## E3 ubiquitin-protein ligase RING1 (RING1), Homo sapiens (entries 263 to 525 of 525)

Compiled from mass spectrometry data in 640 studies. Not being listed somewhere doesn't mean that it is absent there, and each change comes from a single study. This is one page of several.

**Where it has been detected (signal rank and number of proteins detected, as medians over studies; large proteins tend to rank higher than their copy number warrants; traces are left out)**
* HPAC cells; rank 3400 of 6100 (1 study)
* 293T cells; rank 3800 of 7600 (1 study)
* cortical organoids; rank 3100 of 4900 (3 studies, 2700 to 3500)
* SET-2 cells; rank 3400 of 5900 (1 study)
* 293T cells (Homo sapiens with Severe acute respiratory syndrome coronavirus 2); rank 3800 of 7600 (1 study)
* A2780 cells; rank 3800 of 7600 (2 studies, 2800 to 4800)
* HCCLM3 cells; rank 3400 of 5800 (1 study)
* pluripotent stem cell-derived neurons; rank 2800 of 4100 (1 study)
* HAP1 cells; rank 3800 of 7300 (6 studies, 1900 to 4300)
* dermal fibroblasts; rank 3500 of 6400 (3 studies, 3200 to 5900)
* blood outgrowth endothelial cells; rank 4000 of 8300 (1 study)
* A375R cells; rank 3300 of 5600 (1 study)
* CD4+CCR6- T cells; rank 3100 of 5000 (1 study)
* Huh7 cells (Homo sapiens with Severe acute respiratory syndrome coronavirus 2); rank 3900 of 7600 (1 study)
* liver endothelial cells; rank 4100 of 8400 (1 study)
* BT40 cells; rank 3000 of 4600 (1 study)
* OE33 cells; rank 3300 of 5500 (1 study)
* SD-1 cells; rank 3400 of 5700 (1 study)
* valve interstitial cells; rank 3900 of 7600 (1 study)
* astrocytes (Homo sapiens with Human immunodeficiency virus 1 with Severe acute respiratory syndrome coronavirus 2); rank 3400 of 5600 (1 study)
* mammary epithelial and breast cancer cell lines; rank 3000 of 4300 (1 study)
* KBM-7 cells; rank 3900 of 7500 (1 study)
* MIA PaCa-2 cells; rank 3200 of 5100 (3 studies, 2300 to 4300)
* iPSC-derived myoblasts; rank 3400 of 5700 (1 study)
* pancreatic neuroendocrine neoplasm; rank 3800 of 7000 (1 study)
* iPSC-derived cardiac cells; rank 3700 of 6800 (1 study)
* U251 cells; rank 3300 of 5400 (3 studies, 2300 to 4400)
* A549 cells (Homo sapiens with Influenza A virus); rank 4300 of 8800 (2 studies, 3900 to 4600)
* hepatocytes; rank 3300 of 5200 (1 study)
* colorectal tumor; rank 4600 of 10000 (1 study)
* midbrain organoids; rank 3600 of 6300 (1 study)
* U937 cells; rank 3600 of 6100 (4 studies, 3200 to 4600)
* SNU-C5 cells (Homo sapiens with Escherichia coli); rank 4400 of 9100 (1 study)
* bronchial epithelial cells; rank 3400 of 5500 (1 study)
* HL-60 cells; rank 3400 of 5500 (2 studies, 3400 to 3500)
* LNCaP AI cells; rank 3800 of 6700 (1 study)
* mesenchymal stem cells; rank 3900 of 7200 (2 studies, 3600 to 4200)
* RS4;11 cells; rank 3500 of 5800 (1 study)
* SEM cells; rank 4200 of 8100 (1 study)
* ME-1 cells; rank 3500 of 5800 (1 study)
* iPSC-derived midbrain progenitor cells; rank 3800 of 6700 (1 study)
* SW620 cells; rank 4000 of 7200 (2 studies, 3600 to 4400)
* AML blasts; rank 3600 of 5800 (2 studies, 2900 to 4200)
* liver; rank 4100 of 7500 (2 studies, 3900 to 4200)
* SCaBER cells; rank 3500 of 5400 (1 study)
* cervical squamous cell carcinoma cells; rank 3800 of 6300 (1 study)
* MEG-01 cells; rank 4000 of 7300 (2 studies, 3900 to 4200)
* UT-7 cells; rank 3600 of 5900 (1 study)
* breast tumor; rank 3300 of 4900 (3 studies, 2700 to 4600)
* jejunal enterocytes; rank 3700 of 6200 (1 study)
* NIH:OVCAR-3 cells; rank 3300 of 4900 (1 study)
* cerebral organoids; rank 3900 of 6800 (3 studies, 3500 to 4600)
* PL-21 cells; rank 3600 of 5700 (1 study)
* SNU-C5 cells; rank 4200 of 8000 (1 study)
* colon cancer cells; rank 3700 of 6100 (1 study)
* EA.hy926 cells; rank 4200 of 7900 (2 studies, 4000 to 4500)
* AC16 cells; rank 3800 of 6500 (2 studies, 3300 to 4400)
* enteroids; rank 3800 of 6300 (1 study)
* synovial membrane; rank 4000 of 7000 (1 study)
* lentoid bodies; rank 4500 of 8700 (1 study)
* TEX cells; rank 4000 of 6800 (1 study)
* right atrium; rank 3500 of 5200 (1 study)
* OCI-AML5 cells; rank 3700 of 5900 (1 study)
* induced neurons; rank 4200 of 7600 (3 studies, 3000 to 4700)
* kidney cortex; rank 3800 of 6200 (1 study)
* bronchial epithelial cells (Homo sapiens with Severe acute respiratory syndrome-related coronavirus); rank 3600 of 5400 (1 study)
* RCC4 cells; rank 3900 of 6300 (1 study)
* bronchial epithelial cells (Homo sapiens with Severe acute respiratory syndrome coronavirus 2); rank 3600 of 5400 (1 study)
* SNU-423 cells; rank 4000 of 6600 (1 study)
* CD4+ T cells; rank 4300 of 7700 (2 studies, 3800 to 4800)
* foreskin fibroblasts; rank 4600 of 9000 (1 study)
* colorectal adenoma; rank 3900 of 6300 (2 studies, 3300 to 4400)
* synovial fibroblasts; rank 3800 of 6000 (1 study)
* iPSC-derived neurons; rank 4400 of 8100 (3 studies, 3400 to 5400)
* LM2 cells; rank 4200 of 7400 (1 study)
* pelvis; rank 3600 of 5400 (1 study)
* SW1463 cells; rank 4600 of 8600 (1 study)
* A549 cells (Homo sapiens with Influenza B virus); rank 3600 of 5300 (1 study)
* HT-29 cells; rank 4500 of 8300 (4 studies, 4100 to 5800)
* HFFF-TERT fibroblasts; rank 4100 of 6900 (2 studies, 4000 to 4300)
* metastatic pancreatic ductal adenocarcinoma tumor; rank 4200 of 7000 (1 study)
* HUVEC; rank 4700 of 8900 (2 studies, 3900 to 5500)
* Caco-2 cells; rank 4200 of 7100 (2 studies, 4000 to 4400)
* 1BR3-hTERT cells; rank 4300 of 7400 (1 study)
* low-grade serous ovarian carcinoma cell lines; rank 3700 of 5500 (1 study)
* Huh7 cells (Homo sapiens with MERS coronavirus); rank 4200 of 6900 (1 study)
* head and neck squamous cell carcinoma tumor; rank 4800 of 9200 (1 study)
* embryonic stem cells; rank 4900 of 9300 (2 studies, 4400 to 5300)
* osteosarcoma cells; rank 4300 of 7100 (1 study)
* iPSC-derived dopaminergic neurons; rank 4800 of 8800 (1 study)
* astrocytes (Homo sapiens with Severe acute respiratory syndrome coronavirus 2); rank 3800 of 5600 (1 study)
* retinal pigment epithelium; rank 4300 of 7100 (1 study)
* liver sinusoidal endothelial cells; rank 4200 of 6800 (1 study)
* trophectoderm-like cells; rank 4800 of 8600 (1 study)
* A549-hACE2 cells (Homo sapiens with Severe acute respiratory syndrome coronavirus 2); rank 4200 of 6700 (1 study)
* LS1034 cells; rank 4600 of 7900 (1 study)
* luminal progenitor cells; rank 4000 of 5800 (1 study)
* liver metastasis; rank 4400 of 7000 (1 study)
* neural stem cells; rank 4800 of 8400 (2 studies, 4100 to 5500)
* SIG-M5 cells; rank 4000 of 5800 (1 study)
* PSN1 cells; rank 4900 of 8900 (1 study)
* CD8+ CAR-T cells; rank 4200 of 6400 (1 study)
* pancreatic tumor; rank 4800 of 8200 (2 studies, 4400 to 5200)
* PLB-985 cells; rank 4000 of 5900 (1 study)
* A549-hACE2 cells; rank 4300 of 6700 (1 study)
* SKM-1 cells; rank 4100 of 6000 (1 study)
* induced pluripotent stem cells; rank 4800 of 8000 (7 studies, 4200 to 5800)
* adrenal gland; rank 4300 of 6300 (1 study)
* fibroblasts (Homo sapiens with human cytomegalovirus); rank 4400 of 6600 (1 study)
* hepatic stellate cells; rank 4300 of 6400 (1 study)
* brain microvascular endothelial cells; rank 4300 of 6300 (2 studies, 3200 to 5400)
* lung tumor; rank 4500 of 6800 (2 studies)
* pancreatic islets; rank 4500 of 6900 (1 study)
* organotypic epidermis; rank 4500 of 6700 (1 study)
* tumor; rank 4300 of 6200 (1 study)
* NALM-6 cells; rank 5000 of 8100 (1 study)
* MCF10A cells; rank 4700 of 7400 (3 studies, 4200 to 5300)
* colon organoids; rank 4800 of 7500 (1 study)
* intestinal organoid monolayers (Homo sapiens with microbial community); rank 4400 of 6300 (1 study)
* bone marrow mesenchymal stem cells; rank 4700 of 7100 (1 study)
* AsPC-1 cells; rank 4500 of 6700 (1 study)
* hESC-derived organoids; rank 4800 of 7200 (1 study)
* transplanted colon organoids; rank 4600 of 6700 (1 study)
* MAST109 cells; rank 5300 of 8700 (1 study)
* T-ALL cells; rank 4900 of 7500 (1 study)
* IMR-90 cells; rank 4900 of 7500 (1 study)
* Mast97 cells; rank 5300 of 8700 (1 study)
* endothelial colony forming cells; rank 5200 of 8300 (1 study)
* exocrine pancreas; rank 4700 of 6700 (1 study)
* A-498 cells; rank 4900 of 7400 (1 study)
* WM239A cells; rank 4900 of 7100 (1 study)
* kidney tubulointerstitium; rank 4800 of 6800 (1 study)
* cholangiocytes; rank 5000 of 7500 (1 study)
* KCNR cells; rank 5500 of 8700 (1 study)
* D283 Med cells; rank 5700 of 9600 (1 study)
* HFFF-TERT fibroblasts (Homo sapiens with Human betaherpesvirus 5); rank 5200 of 7800 (1 study)
* embryoid bodies; rank 5800 of 9500 (1 study)
* prefrontal cortex; rank 5500 of 8500 (1 study)
* kidney tubular epithelial cells; rank 5700 of 9200 (1 study)
* iPSC-derived neuronal cells; rank 5300 of 7600 (1 study)
* iPSC-derived macrophages; rank 6200 of 9100 (1 study)

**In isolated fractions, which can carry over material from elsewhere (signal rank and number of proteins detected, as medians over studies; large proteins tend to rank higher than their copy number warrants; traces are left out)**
* HEK293F cells, nucleus; rank 710 of 5100 (1 study)
* MDA-MB-231 cells, nucleus; rank 720 of 4600 (1 study)
* HCT116 cells, nucleus; rank 1100 of 4700 (1 study)
* BEAS-2B cells, nucleus; rank 1000 of 3600 (1 study)
* HEK293 cells, chromatin; rank 1200 of 4500 (1 study)

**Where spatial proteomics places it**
* nucleus; NCI-H1975 cells, NCI-H2009 cells, U2OS cells, HEK293 cells, SGBS preadipocytes, iNeurons

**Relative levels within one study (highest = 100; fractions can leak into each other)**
* THP-1 cells 100, KG-1a cells 85, EOL-1 cells 83, MOLM-13 cells 77, down to PLB-985 cells 27
* RPMI-7951 cells 100, SH-4 cells 88, A375 cells 87, SK-MEL-1 cells 81, down to SK-MEL-3 cells 49
* HLE cells 100, HLF cells 91, HuH-1 cells 66, HepG2 cells 64, down to SNU-182 cells 33
* SK-MEL-147 cells 100, NCI-H2030 cells 69, MCF7 cells 67, K562 cells 65, down to A431 cells 33
* SW1990 cells 100, HPAC cells 68, PANC-1 cells 64, AsPC-1 cells 33, down to Panc 10.05 cells 18
* HLE cells 100, HLF cells 91, HuH-1 cells 66, HepG2 cells 64, down to PH5CH-LTm cells 16
* GIN8 cells 100, GIN31 cells 42, GIN28 cells 38, astrocytes 25
* fractions of neural stem cells: nucleus 100, whole 22, cytosol 14

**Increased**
* 22Rv1 prostate cancer cells vs benign RWPE-1 cells, both in MEM — human 22Rv1 prostate cancer cells vs human RWPE-1 benign prostate epithelial cells — 1.9× (n=3)
* HIV-1 and SARS-CoV-2 co-infection vs mock — primary human brain astrocytes cultured from healthy cortical tissue — 1.8× (n=3)
* heat shock vs control — crude chromatin fraction of human HEK293 cells — 2.3× (n=3)
* heat shock followed by recovery vs control — crude chromatin fraction of human HEK293 cells — 1.7× (n=3)
* MG132 (from 2 h after infection) vs no MG132, in vaccinia virus infection at 12 h — human HFFF-TERT fibroblasts — 1.4× (n=3)
* MERS-CoV infection (24 h) vs mock — human Huh7 hepatoma cells — 1.4× (n=3)
* Ngn2-induced neurons (18 days) vs hiPSCs — human hiPSC-derived Ngn2-induced neurons vs human hiPSCs — 2× (n=2)
* day 4 vs day 0 of neuronal differentiation — H9 human embryonic stem cells differentiating into induced neurons by NGN2 induction — 1.3× (n=2)
* day 6 vs day 0 of neuronal differentiation — H9 human embryonic stem cells differentiating into induced neurons by NGN2 induction — 1.3× (n=2)
* day 8 vs day 0 of neuronal differentiation — H9 human embryonic stem cells differentiating into induced neurons by NGN2 induction — 1.6× (n=2)
* day 10 vs day 0 of neuronal differentiation — H9 human embryonic stem cells differentiating into induced neurons by NGN2 induction — 1.5× (n=2)
* day 12 vs day 0 of neuronal differentiation — H9 human embryonic stem cells differentiating into induced neurons by NGN2 induction — 1.5× (n=2)
* day 3 of neuronal differentiation vs undifferentiated iPSCs — human KOLF2.1J iPSCs differentiated into neurons in culture — 1.6× (n=5)
* day 7 of neuronal differentiation vs undifferentiated iPSCs — human KOLF2.1J iPSCs differentiated into neurons in culture — 1.7× (n=5)
* day 10 of neuronal differentiation vs undifferentiated iPSCs — human KOLF2.1J iPSCs differentiated into neurons in culture — 1.7× (n=5)
* day 7 of differentiation vs day 0 iPSCs — human Ff-I01 iPSCs differentiated into hepatocyte-like cells in 2D culture — 1.8× (n=3)
* day 9 of differentiation vs day 0 iPSCs — human Ff-I01 iPSCs differentiated into hepatocyte-like cells in 2D culture — 1.5× (n=3)
* hepatocellular carcinoma tumor vs adjacent non-tumor tissue — liver tissue from patients with hepatocellular carcinoma — 2.3× (n=124)
* 500 nM brequinar (7 days) vs DMSO — human PaTu-8902 pancreatic cancer cells — 1.3× (n=3)
* PC3 prostate cancer cells vs benign RWPE-1 cells, both in MEM — human PC3 prostate cancer cells vs human RWPE-1 benign prostate epithelial cells — 1.5× (n=3)
* differentiated vs undifferentiated, wild type — human SH-SY5Y neuroblastoma cells — 1.5× (n=3)
* retinoic acid in 10% FBS for 6 days vs undifferentiated — human SH-SY5Y neuroblastoma cells — 1.6× (n=3)
* reconditioning with whole blood vs decellularized — tissue-engineered human veins — 1.7× (n=15)

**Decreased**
* EBV infection (4 days) vs uninfected — primary B cells isolated from human peripheral blood and cultured — 1.4× (n=3)
* EBV infection (7 days) vs uninfected — primary B cells isolated from human peripheral blood and cultured — 1.5× (n=3)
* EBV infection (14 days) vs uninfected — primary B cells isolated from human peripheral blood and cultured — 1.6× (n=3)
* EBV infection (28 days) vs uninfected — primary B cells isolated from human peripheral blood and cultured — 1.6× (n=3)
* orthochromatic stage vs polychromatophilic stage — FACS-sorted erythroid cells from in vitro differentiation of human CD34+ hematopoietic stem and progenitor cells — 1.7× (n=4)
* MG132 vs DMSO in complete medium — human HEK293T cells — 1.5× (n=4)
* 14 days on 2D polystyrene vs day 0 — CD34-positive hematopoietic stem cells from mobilized peripheral blood of healthy donors, expanded in vitro — 1.5× (n=4)
* 14 days on 3D PDMS scaffolds vs day 0 — CD34-positive hematopoietic stem cells from mobilized peripheral blood of healthy donors, expanded in vitro — 1.6× (n=4)
* MVA infection with cytosine arabinoside (18 h) vs mock-infected — human HFFF-TERT telomerase-immortalised foreskin fibroblasts — 1.4× (n=2)
* dengue virus 2 infection vs mock, in empty-vector control cells — human Huh7.5 hepatoma cells transduced with lentivirus — 2.6× (n=5)
* day 28 of neuronal differentiation vs undifferentiated iPSCs — human KOLF2.1J iPSCs differentiated into neurons in culture — 1.7× (n=5)
* heat shock (0 h recovery) vs mock shock — NP-40-soluble proteins of human K562 cells — 1.7× (n=3)
* heat shock (1 h recovery) vs mock shock — NP-40-soluble proteins of human K562 cells — 1.4× (n=3)
* heat shock (2 h recovery) vs mock shock — NP-40-soluble proteins of human K562 cells — 1.4× (n=3)
* differentiation day 3 (72 h) vs proliferating myoblasts (day -1) — immortalized human KM155C25 skeletal muscle satellite cells — 1.3× (n=3)
* differentiation day 4 (96 h) vs proliferating myoblasts (day -1) — immortalized human KM155C25 skeletal muscle satellite cells — 1.4× (n=3)
* STARD7 shRNA knockdown vs control shRNA — human MCF7 breast cancer cells — 1.6× (n=3)
* palbociclib (7 days) vs DMSO, in serum-containing medium — human MDA-MB-231 breast cancer cells — 1.8× (n=2)
* palbociclib (7 days) vs DMSO, serum-free medium for the last 24 h — human MDA-MB-231 breast cancer cells — 1.7× (n=3)
* doxycycline-induced EWSR1-FLI1 knockdown vs untreated — human MHH-ES-1 Ewing sarcoma cells with doxycycline-inducible EWSR1-FLI1 shRNA — 2× (n=3)
* day 10 vs day 1 of differentiation, with IGF1 — primary human myotubes differentiated in culture from skeletal muscle myoblasts in serum-free medium — 1.6× (n=4)
* radioresistant OE33R vs parental radiosensitive OE33P — human OE33 oesophageal adenocarcinoma cells — 1.6× (n=4)
* BCL2 inhibitor (72 h) vs DMSO — human high-grade serous ovarian cancer cells — 1.9× (n=3)
* day 18 vs day 0 of neuronal induction, 2D culture — human ReNcell neural stem cells differentiated into neurons — 1.4× (n=2)
* FT671 vs DMSO, undifferentiated — human SH-SY5Y neuroblastoma cells — 1.9× (n=3)
* PMA-differentiated M0 macrophages vs undifferentiated THP-1 monocytes — PMA-differentiated human THP-1 macrophages vs human THP-1 cells — 1.7× (n=3)
* temozolomide for 6 days vs untreated — human U251 glioblastoma cells under continuous temozolomide treatment — 1.7× (n=5)
* aging vs control — human WI-38 fibroblast cells — 1.8×

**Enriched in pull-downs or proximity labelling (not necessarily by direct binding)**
* BRD9-TurboID vs mCherry-TurboID control — streptavidin pull-downs of biotinylated proteins from human A549 cells expressing BRD9-TurboID vs streptavidin pull-downs of biotinylated proteins from human A549 cells expressing mCherry-TurboID — quantified only in BRD9 untreated (n=3)
* CBX2 pull-down vs parental control — nuclear extract pull-downs from human diffuse midline glioma cells — 19× (n=3)
* CBX4 pull-down vs parental control — nuclear extract pull-downs from human diffuse midline glioma cells — 6.9× (n=3)
* SpCas9-Flag pull-down vs negative control pull-down — anti-FLAG pull-downs from human DU145 cells — 5.6× (n=3)
* RING1B pull-down vs IgG control, cycling cells — anti-RING1B pull-downs from human fibroblasts vs anti-IgG pull-downs from human fibroblasts — quantified only in Cycling RING1B (n=3)
* RING1B pull-down vs IgG control, quiescent cells — anti-RING1B pull-downs from human fibroblasts vs anti-IgG pull-downs from human fibroblasts — quantified only in Quiescent RING1B (n=3)
* PIH1D1 BioID vs EGFP BioID, starvation — streptavidin pull-downs of BioID-labelled proteins from human Flp-In T-REx 293 cells — quantified only in PIH1D1 starved (n=3)
* HDAC1-FLAG pull-down vs control pull-down — anti-FLAG pull-downs from human HAP1 cells — 6.6× (n=3)
* SRBD1-HA pull-down vs parental cells without HA tag — anti-HA pull-downs from formaldehyde-crosslinked human HAP1 cells — 2.8× (n=4)
* anti-HUWE1 pull-down vs IgG control, in HUWE1-WT cells — immunoprecipitates from human HCT116 cells — 2.1× (n=3)
* RPN11-tag pull-down vs untagged wild-type control, both crosslinked — streptavidin pull-downs from human HCT116 cells — quantified only in RPN11 bait (n=2)
* SH-SZT2 pull-down (starved) vs SH-GFP pull-down — anti-Strep pull-downs from human HEK293 Flp-In T-REx cells inducibly expressing SH-tagged bait — 8.5× (n=6)
* BmTyr with Cu labeling vs untransfected — human HEK293T cells, nucleus proximity-labeling samples — 4.7× (n=3)
* ZBTB7A-GFP pull-down vs GFP alone — anti-GFP chromatin pull-downs from human HEK293T cells with doxycycline-induced GFP-tagged protein — quantified only in ZBTB7A-GFP (n=2)
* nucleosome pull-down vs empty beads — streptavidin-bead pull-downs from human HEK293T cell lysate — quantified only in nucleosome (n=3)
* chromatosome (unmodified H1.2) pull-down vs empty beads — streptavidin-bead pull-downs from human HEK293T cell lysate — quantified only in chromatosome unmodified (n=3)
* ZNF746 miniTurbo pull-down (DMSO) vs NLS-miniTurbo control — streptavidin pull-downs of biotinylated proteins from human HEK293T cells expressing miniTurbo fusions — quantified only in ZNF746 DMSO (n=3)
* HBc-HA pull-down vs empty vector control pull-down — anti-HA pull-downs from human HepG2-NTCP cells transfected with empty vector or HA-tagged hepatitis B virus core protein — quantified only in HBc-HA (n=3)
* GFP-USP7 pull-down vs GFP alone — anti-GFP pull-downs from human K562 cells — quantified only in GFP-USP7 (n=3)
* IRF9-TurboID vs TurboID-GFP, both with IFN-α2 for 120 min — streptavidin pull-downs of biotinylated proteins from human MRC-5/hTERT lung fibroblasts expressing TurboID fusions — quantified only in IRF9 120 min (n=3)
* CXXC1 pull-down vs IgG control — anti-IgG, anti-CXXC1 and anti-SETD1 immunoprecipitations from human multiple myeloma cells — 4.5× (n=4)
* C/EBPα p42-BirA vs BirA alone — neutravidin pull-downs of biotinylated proteins from human NB4 cells expressing BirA ligase — 3.1× (n=8)
* anti-BCOR pull-down vs rabbit IgG, DMSO-treated cells — RIME pull-downs from human OCI-Ly7 lymphoma cells — 14× (n=4)
* anti-PCGF6 pull-down vs rabbit IgG, DMSO-treated cells — RIME pull-downs from human OCI-Ly7 lymphoma cells — 59× (n=4)
* TurboID-TRIM52 pull-down vs TurboID-EGFP pull-down, both untreated — streptavidin pull-downs of biotinylated proteins from human RKO cells expressing TurboID-TRIM52 vs streptavidin pull-downs of biotinylated proteins from human RKO cells expressing TurboID-EGFP — 3× (n=3)
* H3K9me3-targeted ProtA-Turbo vs IgG-targeted control — streptavidin pull-downs after antibody-targeted ProtA-Turbo biotinylation in human U937 cells — 2.4× (n=3)
* SUMO2/3 pull-down vs IgG control pull-down, vehicle-treated — RIME chromatin pull-downs from human VCaP cells — 14× (n=3)

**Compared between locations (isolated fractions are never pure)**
* nucleus vs cytosol, resting cells — Homo sapiens CD4+ T cells — 1.7× higher (n=3)
* nucleus vs cytoplasm in mock-infected cells — Homo sapiens cultured cells — 20× higher (n=4)
* foreskin fibroblasts vs H9 embryonic stem cells — Homo sapiens — 1.4× higher (n=3)
* nuclear vs cytoplasmic fraction, mock-infected — Homo sapiens foreskin fibroblasts — 2.8× higher (n=3)
* nuclear fraction vs cytoplasmic fraction — Homo sapiens HEK293F cells — 16× higher (n=4)
* HLE cells vs PH5CH hepatocytes — Homo sapiens — 2× higher (n=3)
* hiPS cells vs HEK293 cells, both carrying inducible KRAB-dCas9 — Homo sapiens — 3.2× lower (n=3)
* CD44-negative GLAST-negative oligodendrocyte-like cells vs CD44-positive GLAST-positive astrocyte-like cells — sorted cells of the IDH1-mutant astrocytoma-derived line LGG275 after growth factor withdrawal — 1.5× higher (n=3)
* nucleus vs whole cell input — human neural stem cells — 4.4× higher (n=4)
* nucleus vs cytosol — human neural stem cells — 6.8× higher (n=4)
* hSYN1::dTomato+ neurons vs SOX2::EGFP+ progenitors at day 40 — Homo sapiens — 1.3× higher (n=3)
* SCC-25 cells vs HSC-6 cells — Homo sapiens — 1.8× higher (n=3)

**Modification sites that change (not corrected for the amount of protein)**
* S140 phosphorylation (Q06587): 10% serum (10 min) vs untreated — human HaCaT cells — 83× higher (n=4)
* S212 phosphorylation (Q06587): cisplatin for 24 h vs untreated, V5-CT45 cells — human OVCAR5 ovarian cancer cells — quantified only in CT45 cisplatin 24h (n=4)
* S229 phosphorylation (Q06587): cisplatin for 24 h vs untreated, V5 control cells — human OVCAR5 ovarian cancer cells — 2.2× higher (n=4)
* S229 phosphorylation (Q06587): cisplatin for 24 h vs untreated, V5-CT45 cells — human OVCAR5 ovarian cancer cells — 2.8× higher (n=4)
* S229 phosphorylation (Q06587): 10 µM ALGERNON (72 h) vs untreated — human U251 glioblastoma cells — 1.5× lower (n=4)
* S248 phosphorylation (Q06587): brigatinib (2.5 µM, 24 h) vs untreated — human OVCAR-8 ovarian cancer cells — 1.6× higher (n=3)
* S248 phosphorylation (Q06587): SCF (8 min) vs untreated — human skin-derived mast cells cultured from skin — 2.3× higher (n=3)
* S248 phosphorylation (Q06587): SCF (30 min) vs untreated — human skin-derived mast cells cultured from skin — 1.9× higher (n=3)
* S248 phosphorylation (Q06587): SCF (8 min) vs untreated — human skin-derived mast cells cultured from foreskin tissue — 2.3× higher (n=3)
* S248 phosphorylation (Q06587): SCF (30 min) vs untreated — human skin-derived mast cells cultured from foreskin tissue — 1.9× higher (n=3)
* S254 phosphorylation (Q06587): SCF (30 min) vs untreated — human skin-derived mast cells cultured from skin — quantified only in SCF 30 min (n=3)
* S254 phosphorylation (Q06587): SCF (30 min) vs untreated — human skin-derived mast cells cultured from foreskin tissue — quantified only in SCF 30 min (n=3)
* S38 phosphorylation (Q06587): kinase-dead DYRK1A(K188R)-SFB vs wild-type DYRK1A-SFB overexpression — human RPE-1 retinal pigment epithelial cells — 1.3× higher (n=4)
* S38 phosphorylation (Q06587): SCF (8 min) vs untreated — human skin-derived mast cells cultured from skin — 1.8× higher (n=3)
* S38 phosphorylation (Q06587): SCF (30 min) vs untreated — human skin-derived mast cells cultured from skin — 1.8× higher (n=3)
* S38 phosphorylation (Q06587): SCF (8 min) vs untreated — human skin-derived mast cells cultured from foreskin tissue — 1.8× higher (n=3)
* S38 phosphorylation (Q06587): SCF (30 min) vs untreated — human skin-derived mast cells cultured from foreskin tissue — 1.8× higher (n=3)
* S38 phosphorylation (Q06587): 8 days vs 0 min of differentiation — human pluripotent stem cells differentiating into cerebral organoids — 1.4× higher (n=4)